Cricetulus griseus Acidic leucine-rich nuclear phosphoprotein 32 family member (I79_006764) [G3H8Q4]

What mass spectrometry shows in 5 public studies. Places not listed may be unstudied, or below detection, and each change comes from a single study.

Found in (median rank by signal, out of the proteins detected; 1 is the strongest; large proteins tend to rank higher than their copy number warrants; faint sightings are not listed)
- CHO-K1 cells | rank 860 of 3700 (4 studies, 150 to 1500)
- CHO-K1GS cells | rank 3000 of 4700 (1 study)

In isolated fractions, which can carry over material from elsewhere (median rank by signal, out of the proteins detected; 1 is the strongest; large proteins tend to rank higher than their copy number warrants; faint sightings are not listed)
- CHO cells, subcellular fractions pooled | rank 1000 of 4600 (1 study)

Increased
- non-antibody-producing CHO-K1GS cells grown in shake-flask culture | stationary phase (168 h) vs exponential growth phase (96 h) | 1.6x (n=4)